# TG 44:0

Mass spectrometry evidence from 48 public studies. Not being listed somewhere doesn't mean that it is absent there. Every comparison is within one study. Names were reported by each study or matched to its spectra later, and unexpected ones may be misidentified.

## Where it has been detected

- blood plasma (Homo sapiens); 10 studies
- liver (Mus musculus); 5 studies
- feces (Homo sapiens); 4 studies
- cerebral cortex (Mus musculus); 3 studies
- liver (Homo sapiens); 2 studies
- blood plasma (Mus musculus); 2 studies
- basal ganglia (Mus musculus); 2 studies
- cerebellum (Mus musculus); 2 studies
- hippocampus (Mus musculus); 2 studies
- hypothalamus (Mus musculus); 2 studies
- medulla (Mus musculus); 2 studies
- midbrain (Mus musculus); 2 studies
- olfactory bulb (Mus musculus); 2 studies
- pons (Mus musculus); 2 studies
- thalamus (Mus musculus); 2 studies
- lung airways (Mus musculus); 2 studies
- feces (microbial community with Homo sapiens); 2 studies
- head (Drosophila melanogaster); 1 study
- K562 cells (Homo sapiens); 1 study
- tongue (Homo sapiens); 1 study
- BT-549 cells (Homo sapiens); 1 study
- subcutaneous adipose tissue (Homo sapiens); 1 study
- visceral adipose tissue (Homo sapiens); 1 study
- jejunum lumen (Homo sapiens); 1 study
- 22Rv1 cells (Homo sapiens); 1 study
- hepatocytes (Homo sapiens); 1 study
- HCT116 cells (Homo sapiens); 1 study
- intestinal lumen (Homo sapiens); 1 study
- stool (Homo sapiens); 1 study
- HEK293T cells (Homo sapiens); 1 study
- thyroid (Homo sapiens); 1 study
- blood serum (Homo sapiens); 1 study
- aortic valve (Homo sapiens); 1 study
- Hep3B cells (Homo sapiens); 1 study
- cecum (Mus musculus); 1 study
- cecum (Mus musculus with Bacteroides thetaiotaomicron); 1 study
- ear skin (Mus musculus); 1 study
- heart (Mus musculus); 1 study
- feces (Mus musculus); 1 study
- CD4+ T cells (Mus musculus); 1 study
- portal vein plasma (Mus musculus); 1 study
- cecal contents (Mus musculus); 1 study

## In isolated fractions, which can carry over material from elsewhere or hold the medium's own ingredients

- cultured cells, culture medium (Veillonella parvula); 1 study

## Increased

- calcific vs mildly diseased section — bicuspid aortic valve tissue from male patients with fibro-calcific aortic valve disease — 3-fold (n=4)
- saturated fat diet (4 weeks) vs baseline — blood plasma from adult women — 4.2-fold (n=7)
- 2 h after GLA-rich meal vs fasting baseline — blood plasma of healthy adults in a meal-challenge crossover study — 4.5-fold (n=22)
- 2 h after control fat meal vs fasting baseline — blood plasma of healthy adults in a meal-challenge crossover study — 4.8-fold (n=20)
- 2 h vs 0 h after a control-fat meal — blood plasma of healthy adult volunteers — 6.7-fold (n=20)
- 4 h vs 0 h after a control-fat meal — blood plasma of healthy adult volunteers — 4.3-fold (n=20)
- 2 h vs 0 h after a gamma-linolenic acid (borage oil) meal — blood plasma of healthy adult volunteers — 6.2-fold (n=22)
- 4 h vs 0 h after a gamma-linolenic acid (borage oil) meal — blood plasma of healthy adult volunteers — 4.1-fold (n=22)
- 2 h after control fat meal vs before the meal — blood plasma of healthy adults — 3.5-fold (n=20)
- 2 h after GLA-rich borage oil meal vs before the meal — blood plasma of healthy adults — 3.5-fold (n=22)
- 4 h after GLA-rich borage oil meal vs before the meal — blood plasma of healthy adults — 2.6-fold (n=22)
- 2 h vs 0 h after control fat meal — blood plasma of healthy adults — 4.4-fold (n=20)
- 4 h vs 0 h after control fat meal — blood plasma of healthy adults — 3.1-fold (n=20)
- 2 h vs 0 h after gamma-linolenic acid fat meal — blood plasma of healthy adults — 4.1-fold (n=22)
- 4 h vs 0 h after gamma-linolenic acid fat meal — blood plasma of healthy adults — 2.8-fold (n=22)
- 2 h vs 0 h after a control fat meal — blood plasma of healthy adults — 11-fold (n=20)
- 4 h vs 0 h after a control fat meal — blood plasma of healthy adults — 6.8-fold (n=20)
- 2 h vs 0 h after a gamma-linolenic acid-rich fat meal — blood plasma of healthy adults — 8.6-fold (n=22)
- 4 h vs 0 h after a gamma-linolenic acid-rich fat meal — blood plasma of healthy adults — 4.9-fold (n=22)
- 4 h after GLA fat meal vs baseline — blood plasma of healthy adult volunteers — 2.5-fold (n=22)
- 2 h after control fat meal vs baseline — blood plasma of healthy adult volunteers — 3.9-fold (n=20)
- 4 h after control fat meal vs baseline — blood plasma of healthy adult volunteers — 2.8-fold (n=20)
- 2 h vs 0 h after control fat meal — blood plasma of healthy adult humans — 14-fold (n=20)
- 4 h vs 0 h after control fat meal — blood plasma of healthy adult humans — 8.9-fold (n=20)
- 2 h vs 0 h after gamma-linolenic acid fat meal — blood plasma of healthy adult humans — 11-fold (n=22)
- 4 h vs 0 h after gamma-linolenic acid fat meal — blood plasma of healthy adult humans — 6.8-fold (n=22)
- 2 h after control fat meal vs before the meal — blood plasma of healthy adults — 6.8-fold (n=20)
- 4 h after control fat meal vs before the meal — blood plasma of healthy adults — 4.4-fold (n=20)
- 2 h after GLA-rich borage oil meal vs before the meal — blood plasma of healthy adults — 6.6-fold (n=22)
- 4 h after GLA-rich borage oil meal vs before the meal — blood plasma of healthy adults — 4.1-fold (n=22)
- 4 h after control fat meal vs before the meal — blood plasma of healthy adults — 4.5-fold (n=20)
- 4 h after gamma-linolenic acid (borage oil) meal vs before the meal — blood plasma of healthy adults — 4.4-fold (n=22)
- lauric acid-rich diet vs normal chow, both with vehicle — plasma of female mice with experimental autoimmune encephalomyelitis — 190-fold (n=9)
- exclusive enteral nutrition diet vs omnivore diet — stool of healthy adult volunteers — 5.5-fold (n=10)
- outer layer of 3D spheroid vs 2D monolayer — human HCT 116 colon carcinoma cells — 3.1-fold (n=4)

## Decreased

- eleostearic acid (25 µM, 8 h) vs vehicle, both with non-targeting siRNA — human BT-549 breast cancer cells — 1.8-fold (n=3)
- Spade vs wild type at 10 weeks — ear skin of mice at 10 weeks of age — 130-fold (n=3)
- oleic acid (24 h) vs basal medium, in wild-type PNPLA3 cells — human Hep3B cells expressing wild-type PNPLA3 — 3.3-fold (n=12)
- oleic acid (24 h) vs basal medium, in PNPLA3(I148M) cells — human Hep3B cells expressing PNPLA3(I148M) — 2.2-fold (n=12)
- 1000 nM methotrexate (24 h) vs vehicle — human K562 cells — 1.7-fold (n=10)
- high fat diet vs low fat diet, both with vehicle — liver of adult male C57BL/6J mice — 2.3-fold (n=12)